# Hdac8, Histone deacetylase 8, Rattus norvegicus

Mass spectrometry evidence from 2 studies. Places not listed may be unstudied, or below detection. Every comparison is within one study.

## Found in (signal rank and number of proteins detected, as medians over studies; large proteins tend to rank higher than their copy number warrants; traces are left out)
- neurointermediate lobe of pituitary	no. 4800 of 7800 (1 study)
- INS-1E cells	no. 6300 of 10000 (1 study)

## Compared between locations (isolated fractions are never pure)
- cytoplasm vs total lysate [Rattus norvegicus INS-1E cells]: 1.8-fold higher (n=3)